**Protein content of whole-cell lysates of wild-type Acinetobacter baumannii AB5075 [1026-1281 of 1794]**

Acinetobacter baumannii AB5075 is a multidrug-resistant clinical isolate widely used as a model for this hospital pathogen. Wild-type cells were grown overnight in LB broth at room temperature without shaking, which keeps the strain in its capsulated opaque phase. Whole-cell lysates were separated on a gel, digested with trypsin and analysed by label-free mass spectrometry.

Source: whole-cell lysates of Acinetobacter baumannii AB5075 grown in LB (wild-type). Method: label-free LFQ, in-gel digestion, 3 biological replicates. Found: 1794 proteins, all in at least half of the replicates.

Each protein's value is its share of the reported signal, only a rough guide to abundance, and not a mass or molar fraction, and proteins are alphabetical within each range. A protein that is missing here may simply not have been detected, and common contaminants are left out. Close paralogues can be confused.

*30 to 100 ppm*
gene	name
A7M79_03670	Uncharacterized protein
A7M79_04055	DUF1285 domain-containing protein
A7M79_04360	Ammonium transporter
A7M79_04620	DUF2059 domain-containing protein
A7M79_05660	DUF8198 domain-containing protein
A7M79_06450	Acyl-CoA thioester hydrolase
A7M79_06730	PA4642 family protein
A7M79_06855	Glycine zipper domain-containing protein
A7M79_08175	OmpW family protein
A7M79_08790	Probable Fe(2+)-trafficking protein
A7M79_08910	Peptidase S41
A7M79_09460	DNA glycosylase
A7M79_10175	Phasin family protein
A7M79_13540	Methyltransferase
A7M79_13695	Polyketide cyclase
A7M79_14165	Alpha/beta hydrolase family protein
A7M79_16670	Collagenase
A7M79_17030	Nitrobenzoate reductase
A7M79_18040	DNA transfer protein p32
A7M79_18910	Addiction module antitoxin, RelB/DinJ family protein
A7M79_18945	Lipoprotein
A7M79_19370	ADP-ribose pyrophosphatase
A7M90_04550	Uncharacterized protein
A7M90_04760	EsvE2
A7M90_06705	Uncharacterized protein
A7M90_09100	Uncharacterized protein
A7M90_11830	Histidine phosphatase family protein
A7M90_13520	Cold shock domain-containing protein
A7M90_15195	Uncharacterized protein
aadB	2-aminoglycoside nucleotidyltransferase AadB
ABUW_0020	Glutathione S-transferase
ABUW_0160	Flavoprotein
ABUW_0243	Transmembrane protein
ABUW_0264	Signal peptide
ABUW_0345	Class I SAM-dependent methyltransferase
ABUW_0356	Uncharacterized protein
ABUW_0393	NAD dependent epimerase/dehydratase family
ABUW_0534	LemA family
ABUW_0554	Uncharacterized protein
ABUW_0596	Glycosyl transferase
ABUW_0612	META domain protein
ABUW_0635	Patatin family protein
ABUW_0728	PaaX family transcriptional regulator
ABUW_0786	Uncharacterized protein
ABUW_0811	Uncharacterized protein
ABUW_0859	Uncharacterized protein
ABUW_0885	Biofilm-associated protein
ABUW_0944	CbbBc protein
ABUW_0972	UPF0178 protein ABUW_0972
ABUW_1085	Adenylate cyclase
ABUW_1193	DUF4105 domain-containing protein
ABUW_1399	Uncharacterized protein
ABUW_1400	Beta-ribbon domain peptidase S24/S26A/S26B/S26C
ABUW_1467	Acyl-CoA dehydrogenase
ABUW_1592	Lipoprotein
ABUW_1677	Beta-lactamase
ABUW_1769	PEGA domain-containing protein
ABUW_1920	DUF2314 domain-containing protein
ABUW_2061	Uncharacterized protein
ABUW_2145	Uncharacterized protein
ABUW_2163	DUF2797 domain-containing protein
ABUW_2266	Aminoglycoside phosphotransferase
ABUW_2404	Acetyltransferase
ABUW_2458	Indolepyruvate ferredoxin oxidoreductase
ABUW_2519	Aminotransferase
ABUW_2616	Uncharacterized protein
ABUW_2655	Uncharacterized protein
ABUW_2656	Lipoprotein, putative
ABUW_2678	17 kDa surface antigen
ABUW_3232	DUF2218 domain-containing protein
ABUW_3261	Anti-anti-sigma regulatory factor (Antagonist of anti-sigma factor)
ABUW_3497	Beta-lactamase domain protein
ABUW_3648	Uncharacterized protein
ABUW_3730	Lipoprotein
ABUW_3763	BolA family protein
ABUW_3818	UDP-glucose 6-dehydrogenase
ABUW_4086	IS30-like element ISAba125 family transposase
ABUW_5004	Sel1 repeat family
ABUW_5012	Uncharacterized protein
acr1_1	Acyl coenzyme A reductase
adeJ	Efflux pump membrane transporter
adhC	S-(hydroxymethyl)glutathione dehydrogenase
aroE	Shikimate dehydrogenase (NADP(+))
arsC	ArsC
arsH	NADPH-dependent FMN reductase ArsH
artP	Amino acid ABC transporter ATP-binding protein
astA_2	Arginine N-succinyltransferase
astE	Succinylglutamate desuccinylase
bdhA	3-hydroxybutyrate dehydrogenase
bioD1	ATP-dependent dethiobiotin synthetase BioD
bioF	8-amino-7-oxononanoate synthase
birA	Bifunctional ligase/repressor BirA
cbl	CysB family HTH-type transcriptional regulator
clpV	Type VI secretion ATPase, ClpV1 family
clsA	Major cardiolipin synthase ClsA
coaE	Dephospho-CoA kinase
coaX	Type III pantothenate kinase
cobA	Siroheme synthase
comL	Pilus assembly protein PilP
comO	Pilus assembly protein, PilO
corA_1	Magnesium and cobalt transport protein
csy1	CRISPR-associated protein Csy1
dapF	Diaminopimelate epimerase
dfrVII	Dihydrofolate reductase
dnaE	DNA polymerase III subunit alpha
dnaG	DNA primase
dnaQ	Ribonuclease H
dut	Deoxyuridine 5-triphosphate nucleotidohydrolase
envZ	HAMP domain protein
erpA	Iron-sulfur cluster insertion protein ErpA
est	Alpha/beta hydrolase
fac-dex	Alpha/beta fold hydrolase
fadJ	3-hydroxyacyl-CoA dehydrogenase
fahA	Fumarylacetoacetase
fdxA	Ferredoxin
fghA	S-formylglutathione hydrolase
fhuA_3	Ferrichrome-iron receptor
fmt	Methionyl-tRNA formyltransferase
fokIM	D12 class N6 adenine-specific DNA methyltransferase family protein
ftsB	Cell division protein FtsB
ftsI	Peptidoglycan D,D-transpeptidase FtsI
ftsL	Cell division protein FtsL
glnD	Bifunctional uridylyltransferase/uridylyl-removing enzyme
glnG_1	Nitrogen regulation protein NR(I)
grxD	Glutaredoxin
gstB_1	Glutathione S-transferase
gtrOC2	Glycosyltransferase
hbpA	Heme-binding protein A
hcaR_1	DNA-binding transcriptional regulator HcaR
hemW	Heme chaperone HemW
hrpA	ATP-dependent helicase HrpA
hscB	Co-chaperone protein HscB homolog
htrE_3	Outer membrane usher protein HtrE
hutC	HTH-type transcriptional repressor YvoA
hutU	Urocanate hydratase
iclR_1	Acetate operon repressor
intA	DUF4102 domain-containing protein
iscA	Iron-binding protein IscA
ispA	(2E,6E)-farnesyl diphosphate synthase
ispF	2-C-methyl-D-erythritol 2,4-cyclodiphosphate synthase
kdtA	3-deoxy-D-manno-octulosonic acid transferase
kstR2_1	Bacterial transcriptional repressor family protein
leuC	3-isopropylmalate dehydratase large subunit
leuD	3-isopropylmalate dehydratase small subunit
ligE_1	Beta-etherase
lipB	Octanoyltransferase
lpxB	Lipid-A-disaccharide synthase
lpxC	UDP-3-O-acyl-N-acetylglucosamine deacetylase
mdcH	Transcriptional factor
metR	HTH-type transcriptional regulator BenM
metX	Homoserine O-succinyltransferase
mgh	3-methylglutaconyl-CoA hydratase
mlaB	Anti-sigma factor antagonist
mlhB	
mmsA2	CoA-acylating methylmalonate-semialdehyde dehydrogenase
moeA	Molybdopterin molybdenumtransferase
mprB	Histidine kinase
mscS_2	Mechanosensitive ion channel family protein
murB	UDP-N-acetylenolpyruvoylglucosamine reductase
nadB	L-aspartate oxidase
ndh	NAD(P)/FAD-dependent oxidoreductase
nolF	Efflux RND transporter periplasmic adaptor subunit
nuoA	NADH-quinone oxidoreductase subunit A
orf4	Orf4
paaF_6	2,3-dehydroadipyl-CoA hydratase
panD	Aspartate 1-decarboxylase
parC	DNA topoisomerase 4 subunit A
pdxA	4-hydroxythreonine-4-phosphate dehydrogenase
pgaB	Lipoprotein HmsF
phoB	Chemotaxis protein CheY
phoP	Alkaline phosphatase synthesis transcriptional regulatory protein PhoP
pilB	Type IV-A pilus assembly ATPase PilB
pilT	Twitching mobility protein
piuC	PKHD-type hydroxylase A7M90_00615
pncB	Nicotinate phosphoribosyltransferase
pnpB_3	Flavodoxin family protein
pntAA	Alanine dehydrogenase/PNT, N-terminal domain protein
podJ	Localization factor PodJL
ppiC	Peptidylprolyl isomerase
ppsR	Putative phosphoenolpyruvate synthase regulatory protein
pqiB	Paraquat-inducible protein B
pqqE	PqqA peptide cyclase
pstB	Phosphate import ATP-binding protein PstB
ptsI_1	Phosphoenolpyruvate--protein phosphotransferase
ptsO	HPr family phosphocarrier protein
purN	Phosphoribosylglycinamide formyltransferase
queC	7-cyano-7-deazaguanine synthase
queF	NADPH-dependent 7-cyano-7-deazaguanine reductase
radA	DNA repair protein RadA
raiA	Ribosomal subunit interface protein
ramA	2-oxoglutaramate amidase
rdgB	dITP/XTP pyrophosphatase
recR	Recombination protein RecR
ribD	Riboflavin biosynthesis protein RibD
ribF	Riboflavin biosynthesis protein
rlmB_2	23S rRNA (Guanosine-2-O-)-methyltransferase RlmB
rnc	Ribonuclease 3
rnd	Ribonuclease D
rng	Ribonuclease E/G
rnhB	Ribonuclease HII
rpoN	RNA polymerase sigma-54 factor
rraA	4-hydroxy-4-methyl-2-oxoglutarate aldolase
rseP	Zinc metalloprotease
rsgA	Small ribosomal subunit biogenesis GTPase RsgA
rsmE_1	Ribosomal RNA small subunit methyltransferase E
rutR	HTH-type transcriptional regulator RutR
sadH_1	Putative oxidoreductase SadH
sbp_2	ABC transporter permease
secD	Protein translocase subunit SecD
secF	Protein-export membrane protein SecF
serB	Phosphoserine phosphatase
smpB	SsrA-binding protein
syrM1_1	HTH-type transcriptional regulator SyrM 1
tauA	ABC-type taurine transport system periplasmic protein
tdcB_2	L-threonine dehydratase catabolic TdcB
tenA	Aminopyrimidine aminohydrolase
tesB	Acyl-CoA thioesterase
thrB	Homoserine kinase
tkrA	2-ketogluconate reductase
tmk	Thymidylate kinase
tmk_1	Phosphate--AMP phosphotransferase
tolA_2	Cell envelope integrity protein TolA
tolR	Tol-Pal system protein TolR
trmA	tRNA/tmRNA (uracil-C(5))-methyltransferase
trmE	tRNA modification GTPase MnmE
trpG	Aminodeoxychorismate/anthranilate synthase component II
truB	tRNA pseudouridine synthase B
trxC	Thiol disulfide reductase thioredoxin
tsaD	tRNA N6-adenosine threonylcarbamoyltransferase
tsaE	
tssK	Type VI secretion protein
ubiH	2-octaprenyl-6-methoxyphenol hydroxylase
vanR	Putative HTH-type transcriptional regulator YdfH
vibB	Isochorismatase
xenB	Alkene reductase
yaeQ	YaeQ family protein
ybiV	HAD family hydrolase
ycfH	Putative deoxyribonuclease YcfH
ydiO	DNA cytosine methyltransferase
yhaI_1	DUF805 domain-containing protein
yiaJ	Bacterial transcriptional regulator family protein
yjiE	HTH-type transcriptional regulator YjiE
yngG_2	Hydroxymethylglutaryl-CoA lyase
yqgF	Putative pre-16S rRNA nuclease
yrdA_3	Bacterial transferase hexapeptide family protein
ytpA	Alpha/beta hydrolase
znuA	DNA repair protein

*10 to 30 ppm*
symbol	protein
A7M90_11530	DUF2058 domain-containing protein
ABUW_0451	Nitroreductase family protein
ABUW_0709	DUF1176 domain-containing protein
ABUW_2599	Lipoprotein
csy4	CRISPR-associated endonuclease Cas6/Csy4
hpcD	5-carboxymethyl-2-hydroxymuconate Delta-isomerase
mmgC_8	Acyl-CoA dehydrogenase
rluA_2	Pseudouridine synthase A
yhhW_4	Pirin domain protein